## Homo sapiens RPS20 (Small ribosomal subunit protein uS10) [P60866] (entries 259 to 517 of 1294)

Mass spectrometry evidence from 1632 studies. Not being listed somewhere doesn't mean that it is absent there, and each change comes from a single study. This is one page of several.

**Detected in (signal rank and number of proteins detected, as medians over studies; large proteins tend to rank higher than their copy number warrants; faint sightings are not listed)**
cerebellar white matter: rank 120 of 890 (1 study)
HFF-1 cells (Homo sapiens with Human betaherpesvirus 5): rank 300 of 5100 (1 study)
BJ-5ta cells: rank 330 of 6400 (1 study)
293T cells (Homo sapiens with Severe acute respiratory syndrome coronavirus 2): rank 360 of 7600 (1 study)
H441 cells: rank 370 of 7600 (3 studies, 200 to 390)
U251 cells: rank 310 of 5400 (3 studies, 220 to 340)
JeKo-1 cells: rank 310 of 5500 (1 study)
embryonic stem cells: rank 350 of 7100 (6 studies, 50 to 1800)
HGEK-16 gingival keratinocytes: rank 240 of 3100 (1 study)
ML-2 cells: rank 320 of 5800 (1 study)
striatum: rank 120 of 840 (1 study)
KG-1a cells: rank 330 of 6000 (1 study)
activated CD4+ T cells: rank 250 of 3400 (1 study)
articular chondrocytes: rank 270 of 4000 (2 studies, 210 to 340)
ReN-derived astrocytes: rank 210 of 2300 (1 study)
colorectal cancer organoids: rank 300 of 4600 (4 studies, 150 to 2000)
SIG-M5 cells: rank 330 of 5800 (1 study)
mammary xenograft tumor (Homo sapiens with Mus musculus): rank 390 of 8100 (1 study)
HCT116 cells: rank 310 of 5100 (34 studies, middle half 200 to 410)
luminal progenitor cells: rank 330 of 5800 (1 study)
JSQ-3 cells: rank 250 of 3300 (1 study)
embryo: rank 150 of 1200 (1 study)
RS4;11 cells: rank 340 of 5800 (1 study)
HEK293T cells (Homo sapiens with Human immunodeficiency virus 2): rank 130 of 820 (1 study)
differentiated SH-SY5Y cells: rank 160 of 1300 (1 study)
THP-1 macrophages: rank 280 of 4000 (10 studies, middle half 190 to 480)
HGEK-16 gingival keratinocytes (Homo sapiens with Aggregatibacter aphrophilus): rank 260 of 3300 (1 study)
WM239A cells: rank 380 of 7200 (1 study)
HGEK-16 gingival keratinocytes (Homo sapiens with Aggregatibacter actinomycetemcomitans): rank 260 of 3300 (1 study)
HGEK-16 gingival keratinocytes (Homo sapiens with Aggregatibacter aphrophilus with Aggregatibacter actinomycetemcomitans): rank 260 of 3300 (1 study)
transplanted colon organoids: rank 310 of 4700 (1 study)
H226 cells: rank 250 of 3100 (1 study)
jejunum: rank 58 of 160 (1 study)
CuFi-5 cells: rank 270 of 3700 (1 study)
SET-2 cells: rank 350 of 5900 (1 study)
iPSC-derived astrocytes (Homo sapiens with JC polyomavirus): rank 400 of 7600 (1 study)
PEO1 cells: rank 360 of 6300 (1 study)
WPMY-1 cells: rank 250 of 3100 (1 study)
MelJuSo cells: rank 330 of 5000 (2 studies, 180 to 470)
granulosa cells: rank 290 of 4000 (4 studies, 260 to 690)
epidermis of skin equivalent: rank 280 of 3700 (1 study)
OCI-AML5 cells: rank 360 of 5900 (1 study)
fibroblasts: rank 350 of 5700 (6 studies, 140 to 2100)
UT-7 cells: rank 360 of 5900 (1 study)
amnion: rank 220 of 2100 (1 study)
medial ganglionic eminence: rank 130 of 760 (1 study)
COR-L24 cells: rank 440 of 8500 (1 study)
P12-ICHIKAWA cells: rank 270 of 3300 (1 study)
CHLA-266 cells: rank 250 of 2700 (1 study)
hepatocyte spheroids: rank 270 of 3200 (3 studies, 180 to 520)
U2OS cells: rank 330 of 4800 (20 studies, middle half 170 to 840)
SCC61 cells: rank 270 of 3300 (1 study)
Huh7 cells (Homo sapiens with Zika virus): rank 200 of 1800 (1 study)
thyroid gland: rank 300 of 4000 (3 studies, 230 to 400)
SKM-1 cells: rank 370 of 6000 (1 study)
NB4 cells: rank 340 of 4900 (2 studies)
epithelial cells: rank 260 of 2900 (1 study)
PL-21 cells: rank 370 of 5700 (1 study)
neural stem cells: rank 450 of 8400 (2 studies, 90 to 800)
neuroblastoma cells: rank 190 of 1600 (3 studies, 140 to 490)
DU145 cells: rank 390 of 6200 (2 studies, 220 to 550)
subplate: rank 140 of 830 (1 study)
aortic smooth muscle cells: rank 360 of 5300 (1 study)
myotubes: rank 250 of 2500 (3 studies, 160 to 410)
H1688 cells: rank 230 of 2200 (1 study)
induced regulatory T cells: rank 290 of 3500 (1 study)
colon organoids: rank 290 of 3300 (3 studies, 210 to 290)
foreskin fibroblasts: rank 270 of 3000 (3 studies, 66 to 1900)
hepatic progenitor cells: rank 290 of 3400 (1 study)
prostate cancer cells: rank 420 of 7100 (3 studies, 170 to 610)
HaCaT cells: rank 240 of 2300 (10 studies, middle half 180 to 310)
SK-MEL-239 cells: rank 340 of 4700 (1 study)
neural stem cell spheroids: rank 260 of 2600 (1 study)
CCRF-CEM cells: rank 300 of 3600 (1 study)
SCC-25 cells: rank 290 of 3300 (1 study)
Expi293F cells: rank 300 of 3400 (1 study)
CD34+ bone marrow cells: rank 330 of 4100 (1 study)
olfactory neuroepithelial cells: rank 280 of 2900 (1 study)
dorsal subventricular zone: rank 140 of 770 (1 study)
ACHN cells: rank 300 of 3400 (1 study)
hTERT-BJ-5ta fibroblasts: rank 250 of 2300 (1 study)
thoracic aorta: rank 430 of 6800 (1 study)
THP-1 cells (Homo sapiens with Semliki Forest virus): rank 360 of 4900 (1 study)
iPSC-derived cardiomyocytes: rank 350 of 4600 (6 studies, 99 to 610)
bone marrow leukemic blasts: rank 240 of 2200 (1 study)
iPSC-derived midbrain dopaminergic neurons: rank 430 of 6800 (2 studies, 130 to 730)
SUP-T1 cells: rank 270 of 2700 (2 studies, 68 to 480)
lateral ganglionic eminence: rank 150 of 770 (1 study)
nasal epithelium ALI culture: rank 340 of 4300 (1 study)
VCaP cells: rank 420 of 6300 (2 studies, 73 to 760)
skin fibroblasts: rank 320 of 3800 (9 studies, middle half 220 to 330)
testicular peritubular cells: rank 270 of 2600 (2 studies, 190 to 350)
aortic endothelial cells: rank 410 of 6100 (2 studies, 180 to 650)
naive T cells: rank 390 of 5400 (1 study)
HPDE cells: rank 270 of 2500 (1 study)
cholangiocytes: rank 460 of 7500 (1 study)
tonsil: rank 320 of 3600 (2 studies, 100 to 530)
vertebra: rank 400 of 5700 (1 study)
patient-derived glioblastoma cells: rank 340 of 4100 (1 study)
DAOY cells: rank 410 of 5900 (2 studies, 370 to 450)
pluripotent stem cell-derived neurons: rank 340 of 4100 (1 study)
nasal epithelium ALI culture (Homo sapiens with Severe acute respiratory syndrome coronavirus 2): rank 350 of 4300 (1 study)
SK-N-SH cells (Homo sapiens with West Nile virus): rank 310 of 3200 (1 study)
MKN45 cells: rank 270 of 2400 (1 study)
tumor: rank 430 of 6200 (1 study)
myoblasts (Homo sapiens with Zika virus): rank 310 of 3300 (1 study)
QH cells: rank 320 of 3500 (1 study)
endometrium: rank 340 of 4000 (1 study)
MCF7 cells: rank 350 of 4200 (37 studies, middle half 180 to 610)
podocytes: rank 280 of 2700 (2 studies, 220 to 340)
Ishikawa cells: rank 400 of 5400 (2 studies, 110 to 690)
SK-N-BE(2) cells (Homo sapiens with Human alphaherpesvirus 3): rank 410 of 5600 (1 study)
colon: rank 290 of 2700 (11 studies, middle half 220 to 520)
TT cells: rank 500 of 8100 (1 study)
HEK293T cells (Homo sapiens with Human immunodeficiency virus 1): rank 160 of 800 (1 study)
PEER cells: rank 320 of 3400 (1 study)
lentoid bodies: rank 520 of 8700 (1 study)
MDA-MB-231 cells: rank 370 of 4300 (38 studies, middle half 160 to 660)
germinal vesicle oocytes: rank 430 of 6000 (1 study)
MCF7-TR cells: rank 200 of 1300 (1 study)
HSMM-C3 cells: rank 360 of 4100 (1 study)
WM-266-4 cells: rank 280 of 2500 (1 study)
HMC3 cells: rank 510 of 8100 (2 studies, 93 to 920)
naive B cells: rank 330 of 3300 (2 studies, 320 to 340)
HSB-2 cells: rank 330 of 3300 (1 study)
choroid plexus organoids: rank 450 of 6300 (1 study)
meibomian gland carcinoma cells: rank 350 of 3800 (1 study)
RH36 cells: rank 370 of 4300 (1 study)
Capan-2 cells: rank 280 of 2400 (3 studies, 270 to 500)
HBEC3-KT cells: rank 390 of 4600 (1 study)
pancreatic islets: rank 390 of 4700 (3 studies, 320 to 630)
PL45 cells: rank 290 of 2500 (1 study)
keratinocytes: rank 370 of 4100 (6 studies, 110 to 480)
MKL-1 cells (Homo sapiens with Merkel cell polyomavirus): rank 360 of 3900 (1 study)
low-grade serous ovarian carcinoma cell lines: rank 430 of 5500 (1 study)
Caki-1 cells: rank 270 of 2200 (3 studies, 210 to 280)
kidney tubules: rank 410 of 5000 (1 study)
DKFZ-BT66 cells: rank 440 of 5700 (1 study)
C1R cells: rank 280 of 2200 (1 study)
CD3+ T cells: rank 320 of 3100 (1 study)
HCC1937 cells: rank 370 of 4100 (1 study)
LNCaP cells: rank 410 of 5000 (8 studies, middle half 310 to 550)
N/TERT keratinocytes: rank 400 of 4700 (1 study)
exocrine pancreas parenchyma: rank 290 of 2500 (1 study)
CD4+ T cells: rank 420 of 5200 (4 studies, 300 to 730)
CHME3 cells: rank 360 of 3800 (1 study)
alveolar type 2 epithelial cells: rank 300 of 2600 (1 study)
NCI-H838 cells: rank 330 of 3100 (1 study)
iPSC-derived neurons: rank 490 of 6800 (6 studies, 400 to 900)
iPSC-derived macrophages: rank 400 of 4500 (4 studies, 380 to 2900)
HepaRG cells: rank 280 of 2200 (3 studies, 170 to 290)
SK-N-SH cells (Homo sapiens with Japanese encephalitis virus): rank 340 of 3200 (1 study)
cardiac fibroblasts: rank 340 of 3200 (2 studies)
cancer cell lines: rank 500 of 6900 (2 studies, 130 to 880)
SUIT-2 cells: rank 290 of 2300 (2 studies, 200 to 380)
Kasumi-1 cells: rank 410 of 4500 (3 studies, 76 to 2200)
ECRF24 cells: rank 350 of 3300 (1 study)
lung tumor: rank 420 of 4700 (5 studies, 120 to 1800)
HSC-6 cells: rank 350 of 3200 (1 study)
coronary artery endothelial cells: rank 390 of 3900 (4 studies, 170 to 920)
SK-N-SH cells: rank 360 of 3300 (1 study)
CD8+ T cell clones: rank 330 of 2800 (1 study)
H1792 cells: rank 340 of 2900 (1 study)
Panc 10.05 cells: rank 460 of 5500 (1 study)
Caco-2 cells: rank 440 of 4900 (6 studies, 190 to 920)
mature monocyte-derived dendritic cells: rank 380 of 3800 (1 study)
peripheral blood leukemia cells: rank 470 of 5600 (3 studies, 440 to 520)
Caki-2 cells: rank 290 of 2100 (2 studies, 240 to 330)
trophoblast stem cells: rank 450 of 5200 (2 studies, 150 to 760)
intracellular in epithelial cells (Pseudomonas aeruginosa with Homo sapiens): rank 410 of 4200 (1 study)
SaOS-2 cells: rank 530 of 7000 (1 study)
BxPC-3 cells: rank 340 of 2800 (4 studies, 200 to 480)
ileal surface epithelium: rank 210 of 1100 (1 study)
coronary artery smooth muscle cells: rank 390 of 3600 (2 studies, 310 to 460)
monocyte-derived mature dendritic cells: rank 400 of 3900 (1 study)
786-O cells: rank 260 of 1600 (3 studies, 33 to 400)
monocyte-derived mature dendritic cells (Homo sapiens with Human alphaherpesvirus 1): rank 410 of 3900 (1 study)
monocytes (Homo sapiens with Zika virus): rank 350 of 2800 (1 study)
liver metastasis: rank 550 of 7000 (1 study)
triple-negative breast cancer cells: rank 310 of 2300 (1 study)
SeAx cells: rank 390 of 3500 (1 study)
skin tumor: rank 390 of 3500 (2 studies, 360 to 420)
iPSC-derived astrocytes: rank 550 of 6800 (4 studies, 250 to 1200)
bone marrow mesenchymal stromal cells: rank 460 of 4800 (2 studies, 450 to 470)
SK-N-SH cells (Homo sapiens with Severe acute respiratory syndrome coronavirus 2): rank 450 of 4600 (1 study)
monocyte-derived mature dendritic cells (Homo sapiens with Human alphaherpesvirus 2): rank 410 of 3900 (1 study)
cancer-associated fibroblasts: rank 540 of 6700 (2 studies, 330 to 760)
enteroids: rank 530 of 6300 (1 study)
myoblasts: rank 350 of 2700 (2 studies, 330 to 360)
dermal lymphatic endothelial cells: rank 460 of 4600 (1 study)
duodenum: rank 250 of 1300 (2 studies, 71 to 420)
LM3 cells: rank 490 of 5300 (1 study)
HLE-B3 cells: rank 460 of 4600 (1 study)
ES-2 cells: rank 470 of 4800 (1 study)
diffuse intrinsic pontine glioma cells: rank 350 of 2600 (1 study)
AsPC-1 cells: rank 430 of 4000 (3 studies, 360 to 450)
iPSC-derived neural stem cells (Homo sapiens with Zika virus): rank 260 of 1500 (1 study)
chronic lymphocytic leukemia cells: rank 420 of 3800 (3 studies, 370 to 2000)
pancreatic cancer cells: rank 540 of 6300 (3 studies, 280 to 740)
skeletal muscle organoids: rank 210 of 920 (1 study)
ALL-SIL cells: rank 400 of 3300 (1 study)
iPSC-derived microglia: rank 480 of 4800 (4 studies, 150 to 2600)
cerebral organoids: rank 520 of 5400 (9 studies, middle half 390 to 580)
dental pulp stem cells: rank 460 of 4400 (1 study)
MDA-MB-436 cells: rank 280 of 1600 (1 study)
pancreatic neuroendocrine neoplasm: rank 590 of 7000 (1 study)
Huh7 cells (Homo sapiens with Severe acute respiratory syndrome coronavirus 2): rank 550 of 5900 (2 studies, 420 to 680)
A549 cells (Homo sapiens with Severe acute respiratory syndrome coronavirus 2): rank 460 of 4100 (4 studies, 100 to 790)
bone marrow plasma cells: rank 510 of 4900 (2 studies, 84 to 940)
interventricular septum: rank 540 of 5400 (1 study)
intestinal organoid monolayers (Homo sapiens with microbial community): rank 580 of 6300 (1 study)
LX-2 cells: rank 620 of 7300 (2 studies, 140 to 1100)
KARPAS-45 cells: rank 420 of 3400 (1 study)
iPSC-derived neural stem cells: rank 280 of 1500 (1 study)
NIH:OVCAR-3 cells: rank 520 of 4900 (1 study)
ovarian carcinoma: rank 490 of 4400 (1 study)
451Lu cells: rank 460 of 4000 (1 study)
skull bone marrow: rank 490 of 4300 (1 study)
GAMG cells: rank 620 of 7000 (2 studies, 220 to 1000)
circulating osteoprogenitor cells: rank 400 of 2900 (1 study)
thrombus: rank 360 of 2300 (1 study)
SNU-475 cells: rank 240 of 1000 (1 study)
mature monocyte-derived dendritic cells (Homo sapiens with human herpesvirus 2): rank 470 of 3800 (1 study)
mature scar: rank 280 of 1400 (1 study)
KM12 cells: rank 560 of 5500 (2 studies, 370 to 760)
cortical plate: rank 390 of 2600 (1 study)
monocytes: rank 410 of 2900 (4 studies, 370 to 520)
JHOC-5 cells: rank 640 of 6900 (2 studies, 620 to 650)
IGROV1 cells: rank 550 of 5200 (1 study)
osteoblasts: rank 650 of 7100 (1 study)
peripheral blood AML blasts: rank 580 of 5500 (1 study)
primary hepatocytes: rank 540 of 4900 (3 studies, 490 to 590)
WM989-A6-G3 cells: rank 130 of 280 (1 study)
A549 cells (Homo sapiens with Influenza B virus): rank 570 of 5300 (1 study)
aortic valve: rank 480 of 3800 (1 study)
CD8+ T cells: rank 380 of 2400 (4 studies, 320 to 570)
trigeminal ganglion: rank 380 of 2300 (1 study)
brown adipocytes: rank 440 of 3100 (1 study)
hepatocytes: rank 470 of 3500 (7 studies, 270 to 680)
ventricular zone: rank 400 of 2600 (1 study)
liver: rank 540 of 4700 (20 studies, middle half 350 to 840)
ascending colon: rank 380 of 2300 (1 study)
pancreatic tumor epithelium: rank 450 of 3200 (1 study)
Calu-3 cells (Homo sapiens with Severe acute respiratory syndrome coronavirus 2): rank 690 of 7400 (4 studies, 190 to 2500)
bone marrow mesenchymal stem cells: rank 500 of 4000 (3 studies, 59 to 1600)
NCI-H292 cells: rank 360 of 2000 (1 study)
olfactory mucosa: rank 460 of 3300 (1 study)
OMM2.3 cells: rank 460 of 3300 (1 study)
2-cell embryo: rank 630 of 6100 (1 study)
92-1 cells: rank 440 of 2900 (1 study)
UM-UC-3 cells: rank 520 of 4100 (2 studies, 140 to 900)
monocyte-derived macrophages: rank 500 of 3900 (10 studies, middle half 260 to 880)
UPMD2 cells: rank 460 of 3200 (1 study)
SK-OV-3 cells: rank 480 of 3400 (6 studies, 110 to 720)
synovial fibroblasts: rank 380 of 2200 (3 studies, 190 to 480)
Huh7 cells (Homo sapiens with Dengue virus): rank 350 of 1800 (1 study)
Hs 766T cells: rank 400 of 2400 (2 studies, 380 to 420)
mature monocyte-derived dendritic cells (Homo sapiens with human herpesvirus 1): rank 500 of 3800 (1 study)
LOUCY cells: rank 500 of 3600 (1 study)